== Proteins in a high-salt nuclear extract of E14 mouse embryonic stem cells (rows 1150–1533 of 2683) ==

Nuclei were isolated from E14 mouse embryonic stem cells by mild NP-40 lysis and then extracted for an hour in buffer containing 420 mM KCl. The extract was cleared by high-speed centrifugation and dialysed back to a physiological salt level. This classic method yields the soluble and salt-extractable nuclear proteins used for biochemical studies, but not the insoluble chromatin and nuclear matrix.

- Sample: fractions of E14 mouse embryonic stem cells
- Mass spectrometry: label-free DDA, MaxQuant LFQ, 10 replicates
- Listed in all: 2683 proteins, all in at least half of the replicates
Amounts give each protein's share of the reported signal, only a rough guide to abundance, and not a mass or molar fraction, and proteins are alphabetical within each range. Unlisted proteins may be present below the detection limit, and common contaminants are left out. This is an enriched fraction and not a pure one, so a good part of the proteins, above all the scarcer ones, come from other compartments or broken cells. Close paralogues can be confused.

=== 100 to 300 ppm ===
- Acaa2 [Q8BWT1]
- Akap8 [Q9DBR0]
- Bysl [O54825]
- Chd1 [P40201]
- Cpsf4 [Q8BQZ5]
- Crip2 [Q9DCT8]
- Csnk1a1 [Q8BK63]
- Eif2s3y [Q9Z0N2]
- Eral1 [Q9CZU4]
- Ercc3 [P49135]
- Morc2a [Q69ZX6]
- Napa [Q9DB05]
- Prdx2 [Q61171]
- Psmc3ip [O35047]
- Qki [Q9QYS9]
- Ssu72 [Q9CY97]
- Suclg1 [Q9WUM5]

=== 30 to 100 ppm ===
- Aars1 [Q8BGQ7]
- Acaa1a/Acaa1b [Q921H8]
- Actr1a [P61164]
- Actr5 [Q80US4]
- Actr8 [Q8R2S9]
- Add1 [Q9QYC0]
- Add3 [Q9QYB5]
- Adh5 [P28474]
- Agfg1 [Q8K2K6]
- Ago2 [Q8CJG0]
- Aifm1 [Q9Z0X1]
- Aimp2 [Q8R010]
- Aldh9a1 [Q9JLJ2]
- Alkbh5 [Q3TSG4]
- Alpl [P09242]
- Amt [Q8CFA2]
- Anp32e [P97822]
- Ap2s1 [P62743]
- Aprt [P08030]
- Arid1b [E9Q4N7]
- Arid2 [E9Q7E2]
- Arid4a [F8VPQ2]
- Arpp19 [P56212]
- Arrb2 [Q91YI4]
- Atf1 [P81269]
- Atp5f1c [Q91VR2]
- Atp5pb [Q9CQQ7]
- Atp6v1a [P50516]
- Aurka [P97477]
- Aurkb [O70126]
- Baiap2 [Q8BKX1]
- Bard1 [O70445]
- Baz2a [Q91YE5]
- Bcat2 [O35855]
- Bccip [Q9CWI3]
- Bckdha [P50136]
- Bckdhb [Q6P3A8]
- Blmh [Q8R016]
- Bod1l [E9Q6J5]
- Brca1 [P48754]
- Bsg [P18572]
- Bzw2 [Q91VK1]
- Capza1 [P47753]
- Cars1 [Q9ER72]
- Cbll1 [Q9JIY2]
- Cd2ap [Q9JLQ0]
- Cdc20 [Q9JJ66]
- Cdc37 [Q61081]
- Cdc40 [Q9DC48]
- Cdc42 [P60766]
- Cdk2ap1 [O35207]
- Cdk9 [Q99J95]
- Cfdp1 [O88271]
- Chtop [Q9CY57]
- Clasp1 [Q80TV8]
- Clpp [O88696]
- Cmss1 [Q9CZT6]
- Cnn2 [Q08093]
- Coa7 [Q921H9]
- Cobl [Q5NBX1]
- Colgalt1 [Q8K297]
- Cops2 [P61202]
- Cops3 [O88543]
- Cops6 [O88545]
- Copz1 [P61924]
- Cox4i1 [P19783]
- Cox6b1 [P56391]
- Ctps1 [P70698]
- Ctsd [P18242]
- Cttn [Q60598]
- Cul3 [Q9JLV5]
- Dap3 [Q9ER88]
- Dbnl [Q62418]
- Ddost [O54734]
- Ddx24 [Q9ESV0]
- Ddx41 [Q91VN6]
- Ddx51 [Q6P9R1]
- Dhx29 [Q6PGC1]
- Dnaaf10 [Q8BGF3]
- Dnajc21 [E9Q8D0]
- Dnmt3b [O88509]
- Dpp3 [Q99KK7]
- Dus3l [Q91XI1]
- Dynlrb1 [P62627]
- Edc3 [Q8K2D3]
- Eefsec [Q9JHW4]
- Ehd4 [Q9EQP2]
- Eif2b1 [Q99LC8]
- Elp2 [Q91WG4]
- Elp3 [Q9CZX0]
- Emg1 [O35130]
- Eml4 [Q3UMY5]
- Esf1 [Q3V1V3]
- Exosc1 [Q9DAA6]
- Exosc3 [Q7TQK4]
- Exosc4 [Q921I9]
- Exosc5 [Q9CRA8]
- Exosc6 [Q8BTW3]
- Exosc8 [Q9D753]
- Exosc9 [Q9JHI7]
- Ezh1 [P70351]
- Fam136a [Q9CR98]
- Fam50a [Q9WV03]
- Fam98a [Q3TJZ6]
- Fbxl19 [Q6PB97]
- Fdps [Q920E5]
- Fermt2 [Q8CIB5]
- Fhl1 [P97447]
- Fnbp4 [Q6ZQ03]
- Fxr2 [Q9WVR4]
- Gars1 [Q9CZD3]
- Gcn1 [E9PVA8]
- Gfm1 [Q8K0D5]
- Glo1 [Q9CPU0]
- Glrx3 [Q9CQM9]
- Got1 [P05201]
- Gpi [P06745]
- Gps1 [Q99LD4]
- Grpel1 [Q99LP6]
- Gsta4 [P24472]
- Gtf2h4 [O70422]
- Gtf3c2 [Q8BL74]
- Gtf3c4 [Q8BMQ2]
- Gtpbp4 [Q99ME9]
- H2az2/H2az1 [Q3THW5]
- Hadhb [Q99JY0]
- Hars1 [Q61035]
- Hat1 [Q8BY71]
- Hic2 [Q9JLZ6]
- Hmga2 [P52927]
- Hmgb3 [O54879]
- Hsd17b12 [O70503]
- Htatsf1 [Q8BGC0]
- Igf2bp2 [Q5SF07]
- Ino80 [Q6ZPV2]
- Ints10 [Q8K2A7]
- IntS13 [Q8QZV7]
- Ints2 [Q80UK8]
- Ints5 [Q8CHT3]
- Ints6 [Q6PCM2]
- Ints8 [Q80V86]
- Ints9 [Q8K114]
- Irf2bpl [Q8K3X4]
- Isy1 [Q69ZQ2]
- Itgb1 [P09055]
- Jpt2 [Q6PGH2]
- Klf5 [Q9Z0Z7]
- Klhdc4 [Q921I2]
- Kmt2b [O08550]
- Kmt2d [Q6PDK2]
- Kpna1 [Q60960]
- Kpna6 [O35345]
- L3mbtl2 [P59178]
- Larp7 [Q05CL8]
- Ldhb [P16125]
- Leng8 [Q8CBY3]
- Lgals1 [P16045]
- Lin7c [O88952]
- Lman1 [Q9D0F3]
- Lman2 [Q9DBH5]
- Lrrc40 [Q9CRC8]
- Lsm12 [Q9D0R8]
- Lsm7 [Q9CQQ8]
- Mad2l1 [Q9Z1B5]
- Map4k4 [P97820]
- Max [P28574]
- Mdh1 [P14152]
- Me2 [Q99KE1]
- Med14 [A2ABV5]
- Med25 [Q8VCB2]
- Men1 [O88559]
- Metap2 [O08663]
- Mix23 [Q8R3Q6]
- Mnd1 [Q8K396]
- Mphosph8 [Q3TYA6]
- Mpp7 [Q8BVD5]
- Mprip [P97434]
- Mrfap1 [Q9CQL7]
- Mrpl13 [Q9D1P0]
- Mrps22 [Q9CXW2]
- Mrps34 [Q9JIK9]
- Mrps9 [Q9D7N3]
- Mrrf [Q9D6S7]
- Mrto4 [Q9D0I8]
- Myl12b/Myl9 [Q3THE2]
- Nacc1 [Q7TSZ8]
- Nars1 [Q8BP47]
- Nbn [Q9R207]
- Ncbp2 [Q9CQ49]
- Ndufs1 [Q91VD9]
- Nelfa [Q8BG30]
- Nepro [Q8R2U2]
- Nfatc2ip [O09130]
- Nfyb [P63139]
- Nfyc [P70353]
- Nip7 [Q9CXK8]
- Nmd3 [Q99L48]
- Nmt2 [O70311]
- Noc4l [Q8BHY2]
- Nop14 [Q8R3N1]
- Nsun5 [Q8K4F6]
- Ntmt1 [Q8R2U4]
- Nup58 [Q8R332]
- Nxt1 [Q9QZV9]
- Oard1 [Q8R5F3]
- Oat [P29758]
- Pak4 [Q8BTW9]
- Pakap [O54931]
- Paxbp1 [P58501]
- Pdcd5 [P56812]
- Pdcd6 [P12815]
- Pdk1 [Q8BFP9]
- Pdlim1 [O70400]
- Pecr [Q99MZ7]
- Peg10 [Q7TN75]
- Pelo [Q80X73]
- Pfdn2 [O70591]
- Pgam5 [Q8BX10]
- Phc1 [Q64028]
- Phf23 [Q8BSN5]
- Pias4 [Q9JM05]
- Plcb3 [P51432]
- Pno1 [Q9CPS7]
- Pnp [P23492]
- Poldip2 [Q91VA6]
- Pole [Q9WVF7]
- Polr1d [P97304]
- Polr1h [Q791N7]
- Polr2c [P97760]
- Polr2g [P62488]
- Ppil1 [Q9D0W5]
- Ppil2 [Q9D787]
- Ppil4 [Q9CXG3]
- Ppp2r1b [Q7TNP2]
- Ppp2r2a [Q6P1F6]
- Prdx3 [P20108]
- Prmt5 [Q8CIG8]
- Prpf38b [Q80SY5]
- Prpsap1 [Q9D0M1]
- Prpsap2 [Q8R574]
- Prrc2a [Q7TSC1]
- Psma2 [P49722]
- Psma3 [O70435]
- Psmb1 [O09061]
- Psmb3 [Q9R1P1]
- Psmb4 [P99026]
- Psmb6 [Q60692]
- Psmb7 [P70195]
- Psmc1 [P62192]
- Psmc2 [P46471]
- Psmc3 [O88685]
- Psmc4 [P54775]
- Psmc6 [P62334]
- Psmd1 [Q3TXS7]
- Psmd12 [Q9D8W5]
- Psmd14 [O35593]
- Psme3 [P61290]
- Ptbp2 [Q91Z31]
- Ptbp3 [Q8BHD7]
- Ptk7 [Q8BKG3]
- Ptpn2 [Q06180]
- Ptpn6 [P29351]
- Pum1 [Q80U78]
- Pym1 [Q8CHP5]
- Rab2a [P53994]
- Rab5c [P35278]
- Rab6a/Rab6b [P35279]
- Rac1/Rac2/Rac3 [P63001]
- Rap1b [Q99JI6]
- Rbm22 [Q8BHS3]
- Rbm42 [Q91V81]
- Rbm5 [Q91YE7]
- Rest [Q8VIG1]
- Rhoa [Q9QUI0]
- Rnaseh2a [Q9CWY8]
- Rnmt [Q9D0L8]
- Rpap3 [Q9D706]
- Rpl28 [P41105]
- Rpl32 [P62911]
- Rpl35 [Q6ZWV7]
- Rprd2 [Q6NXI6]
- Rps15 [P62843]
- Rps24 [P62849]
- Rrp12 [Q6P5B0]
- Rsrc2 [A2RTL5]
- Rsu1 [Q01730]
- Sae1 [Q9R1T2]
- Sap30bp [Q02614]
- Sars1 [P26638]
- Sec23b [Q9D662]
- Sec61b [Q9CQS8]
- Sephs1 [Q8BH69]
- Septin1 [P42209]
- Setd1a [E9PYH6]
- Slc25a4 [P48962]
- Slc2a1 [P17809]
- Slu7 [Q8BHJ9]
- Smarcd2 [Q99JR8]
- Smc5 [Q8CG46]
- Sntb2 [Q61235]
- Snx27 [Q3UHD6]
- Sod2 [P09671]
- Sp1 [O89090]
- Sp3 [O70494]
- Srbd1 [Q497V5]
- Srek1 [Q8BZX4]
- Srfbp1 [Q9CZ91]
- Ss18 [Q62280]
- Ssbp1 [Q9CYR0]
- Stk24 [Q99KH8]
- Stmn1 [P54227]
- Sucla2 [Q9Z2I9]
- Suclg2 [Q9Z2I8]
- Sugt1 [Q9CX34]
- Supv3l1 [Q80YD1]
- Taldo1 [Q93092]
- Taok1 [Q5F2E8]
- Tbrg4 [Q91YM4]
- Tdp1 [Q8BJ37]
- Tead1 [P30051]
- Tex30 [Q3TUU5]
- Tfcp2l1 [Q3UNW5]
- Thoc7 [Q7TMY4]
- Thop1 [Q8C1A5]
- Tln1 [P26039]
- Tma7 [Q8K003]
- Tmed10 [Q9D1D4]
- Tmed9 [Q99KF1]
- Tmod3 [Q9JHJ0]
- Tnpo3 [Q6P2B1]
- Tomm34 [Q9CYG7]
- Top3b [Q9Z321]
- Topbp1 [Q6ZQF0]
- Tox4 [Q8BU11]
- Traf4 [Q61382]
- Trim33 [Q99PP7]
- Trmt112 [Q9DCG9]
- Tsfm [Q9CZR8]
- Tubb2b [Q9CWF2]
- Twf2 [Q9Z0P5]
- Txnl1 [Q8CDN6]
- Txnl4a [P83877]
- Txnrd1 [Q9JMH6]
- Ube2s [Q921J4]
- Ubxn1 [Q922Y1]
- Uggt1 [Q6P5E4]
- Umps [P13439]
- Uqcrc2 [Q9DB77]
- Usf1 [Q61069]
- Usp5 [P56399]
- Utp18 [Q5SSI6]
- Utp6 [Q8VCY6]
- Vps26a [P40336]
- Vps29 [Q9QZ88]
- Vrk3 [Q8K3G5]
- Wars1 [P32921]
- Wdr12 [Q9JJA4]
- Wdr76 [A6PWY4]
- Wdr89 [Q9D0R9]
- Yars2 [Q8BYL4]
- Zc3h14 [Q8BJ05]
- Zc3hc1 [Q80YV2]
- Znf106 [O88466]
- Znf830 [Q8R1N0]
- Zranb2 [Q9R020]
- Zscan21 [Q07231]
- Zyx [Q62523]